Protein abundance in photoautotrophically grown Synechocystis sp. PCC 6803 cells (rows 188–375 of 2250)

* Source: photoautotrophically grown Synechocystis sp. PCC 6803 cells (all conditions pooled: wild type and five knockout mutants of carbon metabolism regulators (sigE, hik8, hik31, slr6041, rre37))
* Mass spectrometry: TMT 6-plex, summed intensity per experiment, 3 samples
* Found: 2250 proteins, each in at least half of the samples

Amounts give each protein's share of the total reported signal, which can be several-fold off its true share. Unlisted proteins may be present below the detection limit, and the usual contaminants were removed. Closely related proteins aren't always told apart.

id,protein_name,abundance (%)
sll0588,unknown protein,0.11
slr1251,Peptidyl-prolyl cis-trans isomerase slr1251,0.1
gatB,Aspartyl/glutamyl-tRNA(Asn/Gln) amidotransferase subunit B,0.1
hemL,"Glutamate-1-semialdehyde 2,1-aminomutase",0.1
slr0476,unknown protein,0.1
sll0680,phosphate-binding periplasmic protein precursor (PBP),0.1
slr1409,WD repeat-containing protein slr1409,0.1
sll1830,unknown protein,0.1
proS,Proline--tRNA ligase,0.1
sll0185,Sll0185 protein,0.1
opcA,Putative OxPP cycle protein OpcA,0.1
sll0051,Sll0051 protein,0.1
purA,Adenylosuccinate synthetase,0.1
rplT,Large ribosomal subunit protein bL20,0.099
sll1762,"periplasmic protein, putative polar amino acid transport system substrate-binding protein",0.098
efp,Elongation factor P,0.098
sll1561,proline oxidase,0.097
dnaK1,Chaperone protein dnaK1,0.097
sll1841,pyruvate dehydrogenase dihydrolipoamide acetyltransferase component (E2),0.096
glgA2,Probable glycogen synthase 2,0.096
glgA1,Glycogen synthase 1,0.096
gatA,Glutamyl-tRNA(Gln) amidotransferase subunit A,0.095
rbcR,Probable RuBisCO transcriptional regulator,0.095
icd,Isocitrate dehydrogenase [NADP],0.093
slr1619,Slr1619 protein,0.093
rpoA,DNA-directed RNA polymerase subunit alpha,0.093
dapB,4-hydroxy-tetrahydrodipicolinate reductase,0.091
slr1854,unknown protein,0.091
slr1128,Uncharacterized protein slr1128,0.091
sll0430,"HtpG, heat shock protein 90, molecular chaperone",0.09
ahcY,Adenosylhomocysteinase,0.09
petB,Cytochrome b6,0.09
topA,DNA topoisomerase 1,0.09
pepA,Probable cytosol aminopeptidase,0.09
sll1213,GDP-fucose synthetase,0.089
slr2025,Slr2025 protein,0.088
slr1761,"FKBP-type peptidyl-prolyl cis-trans isomerase, periplasmic protein",0.088
slr1301,Slr1301 protein,0.088
slr1274,"probable fimbrial assembly protein PilM, required for motility",0.087
ssr2998,hypothetical protein,0.087
slr1751,periplasmic carboxyl-terminal protease,0.086
ycf48,Photosystem II assembly lipoprotein Ycf48,0.085
leuC,3-isopropylmalate dehydratase large subunit,0.085
slr0848,Slr0848 protein,0.084
glyS,Glycine--tRNA ligase beta subunit,0.084
gyrB,DNA gyrase subunit B,0.084
ftsH3,ATP-dependent zinc metalloprotease FtsH 3,0.083
zam,Acetazolamide conferring resistance protein zam,0.083
slr1590,Slr1590 protein,0.083
rplU,Large ribosomal subunit protein bL21,0.082
slr2089,squalene-hopene-cyclase,0.082
ilvE,Probable branched-chain-amino-acid aminotransferase,0.082
sll1027,NADH-dependent glutamate synthase small subunit,0.082
thrS,Threonine--tRNA ligase,0.081
slr0001,Slr0001 protein,0.08
slr0743,similar to N utilization substance protein,0.08
psb28,Photosystem II reaction center Psb28 protein,0.079
rpmF,Large ribosomal subunit protein bL32,0.079
sll1873,unknown protein,0.079
slr0161,twitching motility protein PilT,0.079
slr1103,Slr1103 protein,0.078
atpG,ATP synthase gamma chain,0.078
slr1768,unknown protein,0.078
ssr1528,Ssr1528 protein,0.077
ndk,Nucleoside diphosphate kinase,0.077
gpx2,Hydroperoxy fatty acid reductase Gpx2,0.077
slr0947,response regulator for energy transfer from phycobilisomes to photosystems,0.077
slr0374,Uncharacterized AAA domain-containing protein ycf46,0.077
pyk2,Pyruvate kinase 2,0.076
dfa1,Diflavin flavoprotein A 1,0.076
argC,N-acetyl-gamma-glutamyl-phosphate reductase,0.076
trpE,Anthranilate synthase component 1,0.075
sll0712,cysteine synthase,0.075
ileS,Isoleucine--tRNA ligase,0.075
purB,Adenylosuccinate lyase,0.074
aroC,Chorismate synthase,0.074
ureC,Urease subunit alpha,0.074
kaiC3,Circadian clock protein KaiC3,0.074
gyrA,DNA gyrase subunit A,0.073
rplK,Large ribosomal subunit protein uL11,0.073
adk1,Adenylate kinase 1,0.072
slr1044,"methyl-accepting chemotaxis protein, required for the biogenesis of thick pilli",0.072
ssl2245,unknown protein,0.072
ppc,Phosphoenolpyruvate carboxylase,0.071
cphA,Cyanophycin synthetase,0.071
rplS,Large ribosomal subunit protein bL19,0.071
hisD,Histidinol dehydrogenase,0.071
slr0063,pilus biogenesis protein homologous to general secretion pathway protein E,0.07
slr1617,similar to UDP-glucose 4-epimerase,0.07
slr1233,succinate dehydrogenase flavoprotein subunit,0.07
sll0103,Uncharacterized protein sll0103,0.069
fabG,3-oxoacyl-[acyl-carrier-protein] reductase,0.069
rpiA,Ribose-5-phosphate isomerase A,0.069
slr0731,Slr0731 protein,0.069
serS,Serine--tRNA ligase,0.069
ndhA,NAD(P)H-quinone oxidoreductase subunit 1,0.069
sll0395,phosphoglycerate mutase,0.068
ssb,Single-stranded DNA-binding protein 1,0.067
gltX,Glutamate--tRNA ligase,0.067
slr0898,ferredoxin--nitrite reductase,0.067
rplX,Large ribosomal subunit protein uL24,0.067
gdhA,NADP-specific glutamate dehydrogenase,0.066
sll1775,Sll1775 protein,0.066
rps1b,Small ribosomal subunit protein bS1B,0.066
rne,Ribonuclease E,0.066
rplR,Large ribosomal subunit protein uL18,0.065
slr0909,unknown protein,0.065
aspC,Aspartate aminotransferase,0.064
dnaN,Beta sliding clamp,0.064
slr0907,unknown protein,0.064
sll1218,hypothetical protein YCF39,0.064
slr0193,RNA-binding protein,0.064
slr1540,mRNA-binding protein,0.064
sll1526,Uncharacterized protein sll1526,0.063
rplQ,Large ribosomal subunit protein bL17,0.063
purD,Phosphoribosylamine--glycine ligase,0.063
sll1891,unknown protein,0.063
sll1835,"periplasmic protein, function unknown",0.062
fabI,Enoyl-[acyl-carrier-protein] reductase [NADH] FabI,0.062
metH,Methionine synthase,0.062
rplW,Large ribosomal subunit protein uL23,0.061
argH,Argininosuccinate lyase,0.061
clpP1,ATP-dependent Clp protease proteolytic subunit 1,0.061
slr0695,Slr0695 protein,0.061
ftsH2,ATP-dependent zinc metalloprotease FtsH 2,0.061
dfa3,Putative diflavin flavoprotein A 3,0.06
slr1857,isoamylase,0.06
recA,Protein RecA,0.06
cpcT,Chromophore lyase CpcT/CpeT,0.06
rpsF,Small ribosomal subunit protein bS6,0.06
folE,GTP cyclohydrolase 1,0.059
slr1223,Epimerase family protein slr1223,0.059
yidC,Membrane protein insertase YidC,0.059
valS,Valine--tRNA ligase,0.058
sll1298,Putative carboxymethylenebutenolidase,0.058
nusG,Transcription termination/antitermination protein NusG,0.058
rpe,Ribulose-phosphate 3-epimerase,0.058
sll1009,unknown protein,0.057
slr0962,unknown protein,0.057
sll0422,Isoaspartyl peptidase/L-asparaginase,0.057
slr1342,Slr1342 protein,0.057
slr1124,phosphoglycerate mutase,0.057
alaS,Alanine--tRNA ligase,0.056
sll1721,"pyruvate dehydrogenase E1 component, beta subunit",0.056
slr1794,probable anion transporting ATPase,0.056
sll1771,protein serin-threonin phosphatase,0.056
psb27,Photosystem II lipoprotein Psb27,0.056
rbpA,Putative RNA-binding protein RbpA,0.056
sll0163,Uncharacterized WD repeat-containing protein sll0163,0.056
slr1506,Slr1506 protein,0.055
slr0503,Ycf66-like protein,0.055
slr0435,biotin carboxyl carrier protein of acetyl-CoA carboxylase,0.055
slr0049,Carboxyaminopropylagmatine dehydrogenase,0.055
ilvH,Acetolactate synthase small subunit,0.055
bipA,Large ribosomal subunit assembly factor BipA,0.054
cpcL,Photosystem I-associated linker protein CpcL,0.054
slr1859,anti-sigma f factor antagonist,0.054
slr1763,probable methyltransferase,0.054
sll0314,"periplasmic protein, function unknown",0.054
pyrR,Bifunctional protein PyrR,0.054
sll1981,acetolactate synthase,0.054
ndhB,NAD(P)H-quinone oxidoreductase subunit 2,0.053
futA2,Iron uptake protein A2,0.053
slr1106,prohibitin,0.053
slr1616,unknown protein,0.053
crtQ,Zeta-carotene desaturase,0.053
chlI,Magnesium-chelatase subunit ChlI,0.053
ssl0352,Ssl0352 protein,0.053
cmpC,Bicarbonate transport ATP-binding protein CmpC,0.052
glyA,Serine hydroxymethyltransferase,0.052
argF,Ornithine carbamoyltransferase,0.051
slr1220,Slr1220 protein,0.051
sll1825,Aklaviketone reductase,0.05
ycf4,Photosystem I assembly protein Ycf4,0.05
sll0293,unknown protein,0.05
sll1837,"periplasmic protein, function unknown",0.049
sll1188,Sll1188 protein,0.049
rplP,Large ribosomal subunit protein uL16,0.049
prfA,Peptide chain release factor 1,0.049
asd,Aspartate-semialdehyde dehydrogenase,0.049
sll1306,"periplasmic protein, function unknown",0.049
rplY,Large ribosomal subunit protein bL25,0.049
futA1,Iron uptake protein A1,0.049
sll0245,probable GTP binding protein,0.049
trpB,Tryptophan synthase beta chain,0.048
sll1181,similar to hemolysin secretion protein,0.048
kaiC1,Circadian clock oscillator protein KaiC 1,0.048
slr1934,"pyruvate dehydrogenase E1 component, alpha subunit",0.048